**Protein content of heart tissue from male NOD scid IL2rg-null mice [1-189 of 3039]**

Heart tissue from adult male NOD scid gamma mice was ground frozen and lysed in a low-detergent RIPA buffer. The proteins were then digested with trypsin and measured by data-independent acquisition mass spectrometry. These mice lack functional T, B and NK cells. The sample came from a study that tested how repeatable a simplified preparation method is across many sample types, so the aim was to profile the tissue, not to compare conditions.

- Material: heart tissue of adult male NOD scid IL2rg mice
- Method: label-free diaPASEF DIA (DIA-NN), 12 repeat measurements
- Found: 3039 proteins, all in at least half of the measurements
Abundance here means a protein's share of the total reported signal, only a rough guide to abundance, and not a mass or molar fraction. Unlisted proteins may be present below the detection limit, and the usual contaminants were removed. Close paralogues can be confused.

{"symbol": "Alb", "protein": "Albumin", "amount (ppm)": 12000}
{"symbol": "Cox6c", "protein": "Cytochrome c oxidase subunit 6C", "amount (ppm)": 11000}
{"symbol": "Atp5f1a", "protein": "ATP synthase F(1) complex subunit alpha, mitochondrial", "amount (ppm)": 10000}
{"symbol": "Hbb-b1", "protein": "Hemoglobin subunit beta-1", "amount (ppm)": 10000}
{"symbol": "Atp5f1b", "protein": "ATP synthase F(1) complex catalytic subunit beta, mitochondrial", "amount (ppm)": 9700}
{"symbol": "Hba", "protein": "Hemoglobin subunit alpha", "amount (ppm)": 9100}
{"symbol": "Mdh2", "protein": "Malate dehydrogenase, mitochondrial", "amount (ppm)": 9100}
{"symbol": "Gapdh", "protein": "Glyceraldehyde-3-phosphate dehydrogenase", "amount (ppm)": 9000}
{"symbol": "Slc25a3", "protein": "Solute carrier family 25 member 3", "amount (ppm)": 8900}
{"symbol": "Cs", "protein": "Citrate synthase, mitochondrial", "amount (ppm)": 8600}
{"symbol": "Mdh1", "protein": "Malate dehydrogenase, cytoplasmic", "amount (ppm)": 8200}
{"symbol": "Ckm", "protein": "Creatine kinase M-type", "amount (ppm)": 8200}
{"symbol": "Aco2", "protein": "Aconitate hydratase, mitochondrial", "amount (ppm)": 8100}
{"symbol": "Actb", "protein": "Actin, cytoplasmic 1", "amount (ppm)": 7800}
{"symbol": "Slc25a4", "protein": "ADP/ATP translocase 1", "amount (ppm)": 7600}
{"symbol": "Myl2", "protein": "Myosin regulatory light chain 2, ventricular/cardiac muscle isoform", "amount (ppm)": 7400}
{"symbol": "Eno3", "protein": "Beta-enolase", "amount (ppm)": 7100}
{"symbol": "Aldoa", "protein": "Fructose-bisphosphate aldolase A", "amount (ppm)": 7000}
{"symbol": "Ckmt2", "protein": "Creatine kinase S-type, mitochondrial", "amount (ppm)": 7000}
{"symbol": "Mb", "protein": "Myoglobin", "amount (ppm)": 6900}
{"symbol": "Tpm1", "protein": "Tropomyosin alpha-1 chain", "amount (ppm)": 6800}
{"symbol": "Ldhb", "protein": "L-lactate dehydrogenase B chain", "amount (ppm)": 6800}
{"symbol": "Atp2a2", "protein": "Sarcoplasmic/endoplasmic reticulum calcium ATPase 2", "amount (ppm)": 6500}
{"symbol": "Ndufa4", "protein": "Cytochrome c oxidase subunit NDUFA4", "amount (ppm)": 6500}
{"symbol": "Atp5mf", "protein": "ATP synthase F(0) complex subunit f, mitochondrial", "amount (ppm)": 6400}
{"symbol": "Hadhb", "protein": "Trifunctional enzyme subunit beta, mitochondrial", "amount (ppm)": 6400}
{"symbol": "Acadl", "protein": "Long-chain specific acyl-CoA dehydrogenase, mitochondrial", "amount (ppm)": 6400}
{"symbol": "Mtco2", "protein": "Cytochrome c oxidase subunit 2", "amount (ppm)": 6300}
{"symbol": "Atp5me", "protein": "ATP synthase F(0) complex subunit e, mitochondrial", "amount (ppm)": 6200}
{"symbol": "Idh2", "protein": "Isocitrate dehydrogenase [NADP], mitochondrial", "amount (ppm)": 6100}
{"symbol": "Csrp3", "protein": "Cysteine and glycine-rich protein 3", "amount (ppm)": 5900}
{"symbol": "Fabp3", "protein": "Fatty acid-binding protein, heart", "amount (ppm)": 5900}
{"symbol": "Myl3", "protein": "Myosin light chain 3", "amount (ppm)": 5900}
{"symbol": "Atp5f1d", "protein": "ATP synthase F(1) complex subunit delta, mitochondrial", "amount (ppm)": 5800}
{"symbol": "Uqcrc1", "protein": "Cytochrome b-c1 complex subunit 1, mitochondrial", "amount (ppm)": 5700}
{"symbol": "Cycs", "protein": "Cytochrome c, somatic", "amount (ppm)": 5700}
{"symbol": "Atp5po", "protein": "ATP synthase peripheral stalk subunit OSCP, mitochondrial", "amount (ppm)": 5600}
{"symbol": "Cox5b", "protein": "Cytochrome c oxidase subunit 5B, mitochondrial", "amount (ppm)": 5500}
{"symbol": "Cox5a", "protein": "Cytochrome c oxidase subunit 5A, mitochondrial", "amount (ppm)": 5400}
{"symbol": "Got2", "protein": "Aspartate aminotransferase, mitochondrial", "amount (ppm)": 5200}
{"symbol": "Uqcrc2", "protein": "Cytochrome b-c1 complex subunit 2, mitochondrial", "amount (ppm)": 5100}
{"symbol": "Etfb", "protein": "Electron transfer flavoprotein subunit beta", "amount (ppm)": 5000}
{"symbol": "Uqcrfs1", "protein": "Cytochrome b-c1 complex subunit Rieske, mitochondrial", "amount (ppm)": 4900}
{"symbol": "Mtatp8", "protein": "ATP synthase F(0) complex subunit 8", "amount (ppm)": 4800}
{"symbol": "Got1", "protein": "Aspartate aminotransferase, cytoplasmic", "amount (ppm)": 4800}
{"symbol": "Etfa", "protein": "Electron transfer flavoprotein subunit alpha, mitochondrial", "amount (ppm)": 4800}
{"symbol": "Prdx5", "protein": "Peroxiredoxin-5, mitochondrial", "amount (ppm)": 4800}
{"symbol": "Cox4i1", "protein": "Cytochrome c oxidase subunit 4 isoform 1, mitochondrial", "amount (ppm)": 4700}
{"symbol": "Acaa2", "protein": "3-ketoacyl-CoA thiolase, mitochondrial", "amount (ppm)": 4700}
{"symbol": "Vdac1", "protein": "Non-selective voltage-gated ion channel VDAC1", "amount (ppm)": 4500}
{"symbol": "Cox7a1", "protein": "Cytochrome c oxidase subunit 7A1, mitochondrial", "amount (ppm)": 4500}
{"symbol": "Tnni3", "protein": "Troponin I, cardiac muscle", "amount (ppm)": 4400}
{"symbol": "Acta1", "protein": "Actin, alpha skeletal muscle", "amount (ppm)": 4300}
{"symbol": "Atp5pd", "protein": "ATP synthase peripheral stalk subunit d, mitochondrial", "amount (ppm)": 4200}
{"symbol": "Acadm", "protein": "Medium-chain specific acyl-CoA dehydrogenase, mitochondrial", "amount (ppm)": 4200}
{"symbol": "Idh3a", "protein": "Isocitrate dehydrogenase [NAD] subunit alpha, mitochondrial", "amount (ppm)": 4000}
{"symbol": "Atp5pf", "protein": "ATP synthase peripheral stalk subunit F6, mitochondrial", "amount (ppm)": 3900}
{"symbol": "Sod2", "protein": "Superoxide dismutase [Mn], mitochondrial", "amount (ppm)": 3900}
{"symbol": "Cox6b1", "protein": "Cytochrome c oxidase subunit 6B1", "amount (ppm)": 3900}
{"symbol": "Sdhb", "protein": "Succinate dehydrogenase [ubiquinone] iron-sulfur subunit, mitochondrial", "amount (ppm)": 3900}
{"symbol": "Sdha", "protein": "Succinate dehydrogenase [ubiquinone] flavoprotein subunit, mitochondrial", "amount (ppm)": 3800}
{"symbol": "Atp5f1c", "protein": "ATP synthase F(1) complex subunit gamma, mitochondrial", "amount (ppm)": 3800}
{"symbol": "Eef1a2", "protein": "Elongation factor 1-alpha 2", "amount (ppm)": 3700}
{"symbol": "Atp5pb", "protein": "ATP synthase peripheral stalk subunit b, mitochondrial", "amount (ppm)": 3700}
{"symbol": "Pgam2", "protein": "Phosphoglycerate mutase 2", "amount (ppm)": 3600}
{"symbol": "Hadha", "protein": "Trifunctional enzyme subunit alpha, mitochondrial", "amount (ppm)": 3600}
{"symbol": "Eci1", "protein": "Enoyl-CoA delta isomerase 1, mitochondrial", "amount (ppm)": 3500}
{"symbol": "Ldb3", "protein": "LIM domain-binding protein 3", "amount (ppm)": 3500}
{"symbol": "Acat1", "protein": "Acetyl-CoA acetyltransferase, mitochondrial", "amount (ppm)": 3400}
{"symbol": "Tpi1", "protein": "Triosephosphate isomerase", "amount (ppm)": 3400}
{"symbol": "Pln", "protein": "Phospholamban", "amount (ppm)": 3400}
{"symbol": "Serpina1a", "protein": "Alpha-1-antitrypsin 1-1", "amount (ppm)": 3400}
{"symbol": "Fabp4", "protein": "Fatty acid-binding protein, adipocyte", "amount (ppm)": 3300}
{"symbol": "Ndufs3", "protein": "NADH dehydrogenase [ubiquinone] iron-sulfur protein 3, mitochondrial", "amount (ppm)": 3300}
{"symbol": "Acadvl", "protein": "Very long-chain specific acyl-CoA dehydrogenase, mitochondrial", "amount (ppm)": 3300}
{"symbol": "Echs1", "protein": "Enoyl-CoA hydratase, mitochondrial", "amount (ppm)": 3300}
{"symbol": "Uqcrb", "protein": "Cytochrome b-c1 complex subunit 7", "amount (ppm)": 3300}
{"symbol": "Pdha1", "protein": "Pyruvate dehydrogenase E1 component subunit alpha, somatic form, mitochondrial", "amount (ppm)": 3300}
{"symbol": "Tnnc1", "protein": "Troponin C, slow skeletal and cardiac muscles", "amount (ppm)": 3300}
{"symbol": "Ogdh", "protein": "2-oxoglutarate dehydrogenase complex component E1", "amount (ppm)": 3200}
{"symbol": "Nnt", "protein": "NAD(P) transhydrogenase, mitochondrial", "amount (ppm)": 3200}
{"symbol": "Apoa1", "protein": "Apolipoprotein A-I", "amount (ppm)": 3200}
{"symbol": "Decr1", "protein": "2,4-dienoyl-CoA reductase [(3E)-enoyl-CoA-producing], mitochondrial", "amount (ppm)": 3100}
{"symbol": "Fh", "protein": "Fumarate hydratase, mitochondrial", "amount (ppm)": 3100}
{"symbol": "Ndufa8", "protein": "NADH dehydrogenase [ubiquinone] 1 alpha subcomplex subunit 8", "amount (ppm)": 3100}
{"symbol": "Coq9", "protein": "Ubiquinone biosynthesis protein COQ9, mitochondrial", "amount (ppm)": 3000}
{"symbol": "Ldha", "protein": "L-lactate dehydrogenase A chain", "amount (ppm)": 3000}
{"symbol": "Slc25a5", "protein": "ADP/ATP translocase 2", "amount (ppm)": 2900}
{"symbol": "Srl", "protein": "Sarcalumenin", "amount (ppm)": 2900}
{"symbol": "Pdhb", "protein": "Pyruvate dehydrogenase E1 component subunit beta, mitochondrial", "amount (ppm)": 2900}
{"symbol": "Ndufv2", "protein": "NADH dehydrogenase [ubiquinone] flavoprotein 2, mitochondrial", "amount (ppm)": 2800}
{"symbol": "Sod1", "protein": "Superoxide dismutase [Cu-Zn]", "amount (ppm)": 2800}
{"symbol": "Cryab", "protein": "Alpha-crystallin B chain", "amount (ppm)": 2800}
{"symbol": "Tnnt2", "protein": "Troponin T, cardiac muscle", "amount (ppm)": 2800}
{"symbol": "Ndufs7", "protein": "NADH dehydrogenase [ubiquinone] iron-sulfur protein 7, mitochondrial", "amount (ppm)": 2800}
{"symbol": "Pebp1", "protein": "Phosphatidylethanolamine-binding protein 1", "amount (ppm)": 2700}
{"symbol": "Atp5f1e", "protein": "ATP synthase F(1) complex subunit epsilon, mitochondrial", "amount (ppm)": 2700}
{"symbol": "Pkm", "protein": "Pyruvate kinase PKM", "amount (ppm)": 2700}
{"symbol": "Hspa5", "protein": "Endoplasmic reticulum chaperone BiP", "amount (ppm)": 2700}
{"symbol": "Ndufs1", "protein": "NADH-ubiquinone oxidoreductase 75 kDa subunit, mitochondrial", "amount (ppm)": 2600}
{"symbol": "Atp5mk", "protein": "ATP synthase F(0) complex subunit k, mitochondrial", "amount (ppm)": 2600}
{"symbol": "Nploc4", "protein": "Nuclear protein localization protein 4 homolog", "amount (ppm)": 2600}
{"symbol": "Vdac2", "protein": "Non-selective voltage-gated ion channel VDAC2", "amount (ppm)": 2600}
{"symbol": "Myoz2", "protein": "Myozenin-2", "amount (ppm)": 2500}
{"symbol": "Hsp90ab1", "protein": "Heat shock protein HSP 90-beta", "amount (ppm)": 2500}
{"symbol": "Dlst", "protein": "Dihydrolipoyllysine-residue succinyltransferase component of 2-oxoglutarate dehydrogenase complex, mitochondrial", "amount (ppm)": 2500}
{"symbol": "Oxct1", "protein": "Succinyl-CoA:3-ketoacid coenzyme A transferase 1, mitochondrial", "amount (ppm)": 2500}
{"symbol": "Crip2", "protein": "Cysteine-rich protein 2", "amount (ppm)": 2500}
{"symbol": "Tpm3", "protein": "Tropomyosin alpha-3 chain", "amount (ppm)": 2500}
{"symbol": "Ppia", "protein": "Peptidyl-prolyl cis-trans isomerase A", "amount (ppm)": 2400}
{"symbol": "Sucla2", "protein": "Succinate--CoA ligase [ADP-forming] subunit beta, mitochondrial", "amount (ppm)": 2400}
{"symbol": "Nme2", "protein": "Nucleoside diphosphate kinase B", "amount (ppm)": 2400}
{"symbol": "Gpi", "protein": "Glucose-6-phosphate isomerase", "amount (ppm)": 2300}
{"symbol": "Pdlim5", "protein": "PDZ and LIM domain protein 5", "amount (ppm)": 2300}
{"symbol": "Hspe1", "protein": "10 kDa heat shock protein, mitochondrial", "amount (ppm)": 2300}
{"symbol": "Cyc1", "protein": "Cytochrome c1, heme protein, mitochondrial", "amount (ppm)": 2300}
{"symbol": "Prdx3", "protein": "Thioredoxin-dependent peroxide reductase, mitochondrial", "amount (ppm)": 2300}
{"symbol": "Dbi", "protein": "Acyl-CoA-binding protein", "amount (ppm)": 2300}
{"symbol": "Hspa8", "protein": "Heat shock cognate 71 kDa protein", "amount (ppm)": 2300}
{"symbol": "Akr1b1", "protein": "Aldo-keto reductase family 1 member B1", "amount (ppm)": 2300}
{"symbol": "Pgk1", "protein": "Phosphoglycerate kinase 1", "amount (ppm)": 2300}
{"symbol": "Gstm1", "protein": "Glutathione S-transferase Mu 1", "amount (ppm)": 2200}
{"symbol": "Tuba4a", "protein": "Tubulin alpha-4A chain", "amount (ppm)": 2200}
{"symbol": "Dld", "protein": "Dihydrolipoyl dehydrogenase, mitochondrial", "amount (ppm)": 2200}
{"symbol": "Nipsnap2", "protein": "Protein NipSnap homolog 2", "amount (ppm)": 2200}
{"symbol": "Ak1", "protein": "Adenylate kinase isoenzyme 1", "amount (ppm)": 2200}
{"symbol": "Ndufs2", "protein": "NADH dehydrogenase [ubiquinone] iron-sulfur protein 2, mitochondrial", "amount (ppm)": 2200}
{"symbol": "Hspa9", "protein": "Stress-70 protein, mitochondrial", "amount (ppm)": 2200}
{"symbol": "Slc25a11", "protein": "Mitochondrial 2-oxoglutarate/malate carrier protein", "amount (ppm)": 2200}
{"symbol": "Atp5mg", "protein": "ATP synthase F(0) complex subunit g, mitochondrial", "amount (ppm)": 2100}
{"symbol": "Prdx2", "protein": "Peroxiredoxin-2", "amount (ppm)": 2000}
{"symbol": "Nppa", "protein": "Natriuretic peptides A", "amount (ppm)": 2000}
{"symbol": "Acsl1", "protein": "Long-chain-fatty-acid--CoA ligase 1", "amount (ppm)": 2000}
{"symbol": "Ndufa13", "protein": "NADH dehydrogenase [ubiquinone] 1 alpha subcomplex subunit 13", "amount (ppm)": 2000}
{"symbol": "Ndufa2", "protein": "NADH dehydrogenase [ubiquinone] 1 alpha subcomplex subunit 2", "amount (ppm)": 2000}
{"symbol": "Ndufs6", "protein": "NADH dehydrogenase [ubiquinone] iron-sulfur protein 6, mitochondrial", "amount (ppm)": 2000}
{"symbol": "Tf", "protein": "Serotransferrin", "amount (ppm)": 2000}
{"symbol": "Etfdh", "protein": "Electron transfer flavoprotein-ubiquinone oxidoreductase, mitochondrial", "amount (ppm)": 1900}
{"symbol": "Uqcrh", "protein": "Cytochrome b-c1 complex subunit 6, mitochondrial", "amount (ppm)": 1900}
{"symbol": "Ndufb3", "protein": "NADH dehydrogenase [ubiquinone] 1 beta subcomplex subunit 3", "amount (ppm)": 1900}
{"symbol": "Atp1b1", "protein": "Sodium/potassium-transporting ATPase subunit beta-1", "amount (ppm)": 1900}
{"symbol": "Ech1", "protein": "Delta(3,5)-Delta(2,4)-dienoyl-CoA isomerase, mitochondrial", "amount (ppm)": 1900}
{"symbol": "Pygm", "protein": "Glycogen phosphorylase, muscle form", "amount (ppm)": 1800}
{"symbol": "Ndufa7", "protein": "NADH dehydrogenase [ubiquinone] 1 alpha subcomplex subunit 7", "amount (ppm)": 1800}
{"symbol": "Ndufv3", "protein": "NADH dehydrogenase [ubiquinone] flavoprotein 3, mitochondrial", "amount (ppm)": 1800}
{"symbol": "Eno2", "protein": "Gamma-enolase", "amount (ppm)": 1800}
{"symbol": "Serpina3k", "protein": "Serine protease inhibitor A3K", "amount (ppm)": 1800}
{"symbol": "Bdh1", "protein": "D-beta-hydroxybutyrate dehydrogenase, mitochondrial", "amount (ppm)": 1700}
{"symbol": "Ndrg2", "protein": "Protein NDRG2", "amount (ppm)": 1700}
{"symbol": "Atp1a1", "protein": "Sodium/potassium-transporting ATPase subunit alpha-1", "amount (ppm)": 1700}
{"symbol": "Slc25a12", "protein": "Electrogenic aspartate/glutamate antiporter SLC25A12, mitochondrial", "amount (ppm)": 1700}
{"symbol": "Hspd1", "protein": "60 kDa heat shock protein, mitochondrial", "amount (ppm)": 1700}
{"symbol": "Cpt1b", "protein": "Carnitine O-palmitoyltransferase 1, muscle isoform", "amount (ppm)": 1700}
{"symbol": "Mpc1", "protein": "Mitochondrial pyruvate carrier 1", "amount (ppm)": 1700}
{"symbol": "Apoa2", "protein": "Apolipoprotein A-II", "amount (ppm)": 1700}
{"symbol": "Atl3", "protein": "Atlastin-3", "amount (ppm)": 1700}
{"symbol": "Dlat", "protein": "Dihydrolipoyllysine-residue acetyltransferase component of pyruvate dehydrogenase complex, mitochondrial", "amount (ppm)": 1700}
{"symbol": "Tubb4a", "protein": "Tubulin beta-4A chain", "amount (ppm)": 1700}
{"symbol": "Ndufa12", "protein": "NADH dehydrogenase [ubiquinone] 1 alpha subcomplex subunit 12", "amount (ppm)": 1700}
{"symbol": "Hbb-b2", "protein": "Hemoglobin subunit beta-2", "amount (ppm)": 1600}
{"symbol": "Ndufa6", "protein": "NADH dehydrogenase [ubiquinone] 1 alpha subcomplex subunit 6", "amount (ppm)": 1600}
{"symbol": "Ndufv1", "protein": "NADH dehydrogenase [ubiquinone] flavoprotein 1, mitochondrial", "amount (ppm)": 1600}
{"symbol": "Suclg1", "protein": "Succinate--CoA ligase [ADP/GDP-forming] subunit alpha, mitochondrial", "amount (ppm)": 1600}
{"symbol": "Uqcr10", "protein": "Cytochrome b-c1 complex subunit 9", "amount (ppm)": 1600}
{"symbol": "Myl7", "protein": "Myosin regulatory light chain 2, atrial isoform", "amount (ppm)": 1600}
{"symbol": "Casq2", "protein": "Calsequestrin-2", "amount (ppm)": 1600}
{"symbol": "Ndufb7", "protein": "NADH dehydrogenase [ubiquinone] 1 beta subcomplex subunit 7", "amount (ppm)": 1600}
{"symbol": "Ndufs8", "protein": "NADH dehydrogenase [ubiquinone] iron-sulfur protein 8, mitochondrial", "amount (ppm)": 1600}
{"symbol": "Hint1", "protein": "Adenosine 5'-monophosphoramidase HINT1", "amount (ppm)": 1600}
{"symbol": "Gatd3", "protein": "Glutamine amidotransferase-like class 1 domain-containing protein 3, mitochondrial", "amount (ppm)": 1500}
{"symbol": "Ivd", "protein": "Isovaleryl-CoA dehydrogenase, mitochondrial", "amount (ppm)": 1500}
{"symbol": "Prdx6", "protein": "Peroxiredoxin-6", "amount (ppm)": 1500}
{"symbol": "Prdx1", "protein": "Peroxiredoxin-1", "amount (ppm)": 1500}
{"symbol": "Acads", "protein": "Short-chain specific acyl-CoA dehydrogenase, mitochondrial", "amount (ppm)": 1500}
{"symbol": "Apoo", "protein": "MICOS complex subunit Mic26", "amount (ppm)": 1400}
{"symbol": "Tufm", "protein": "Elongation factor Tu, mitochondrial", "amount (ppm)": 1400}
{"symbol": "Mif", "protein": "Macrophage migration inhibitory factor", "amount (ppm)": 1400}
{"symbol": "Hsd17b10", "protein": "3-hydroxyacyl-CoA dehydrogenase type-2", "amount (ppm)": 1400}
{"symbol": "Ndufb10", "protein": "NADH dehydrogenase [ubiquinone] 1 beta subcomplex subunit 10", "amount (ppm)": 1400}
{"symbol": "Ndufa10", "protein": "NADH dehydrogenase [ubiquinone] 1 alpha subcomplex subunit 10, mitochondrial", "amount (ppm)": 1400}
{"symbol": "Uqcrq", "protein": "Cytochrome b-c1 complex subunit 8", "amount (ppm)": 1400}
{"symbol": "Calm1", "protein": "Calmodulin-1", "amount (ppm)": 1300}
{"symbol": "Hadh", "protein": "Hydroxyacyl-coenzyme A dehydrogenase, mitochondrial", "amount (ppm)": 1300}
{"symbol": "Ndufb8", "protein": "NADH dehydrogenase [ubiquinone] 1 beta subcomplex subunit 8, mitochondrial", "amount (ppm)": 1300}
{"symbol": "Fkbp1a", "protein": "Peptidyl-prolyl cis-trans isomerase FKBP1A", "amount (ppm)": 1300}
{"symbol": "Acot13", "protein": "Acyl-coenzyme A thioesterase 13", "amount (ppm)": 1300}
{"symbol": "Pfkm", "protein": "ATP-dependent 6-phosphofructokinase, muscle type", "amount (ppm)": 1300}
{"symbol": "Mybpc3", "protein": "Myosin-binding protein C, cardiac-type", "amount (ppm)": 1300}
{"symbol": "Cavin1", "protein": "Caveolae-associated protein 1", "amount (ppm)": 1300}

The most abundant proteins are those of a highly oxidative muscle: ATP synthase, cytochrome c oxidase, TCA-cycle and fatty acid oxidation enzymes, creatine kinases, myoglobin, heart fatty acid-binding protein and the ventricular myosin light chains. Albumin and hemoglobin rank near the top because the tissue holds blood. The smooth-muscle gamma actin entry may reflect peptides shared with the cardiac actin isoforms or vascular smooth muscle. The percentages are shares of the total measured signal, not absolute amounts. The replicates are technical repeats of a single sample, so they carry no information on variation between animals.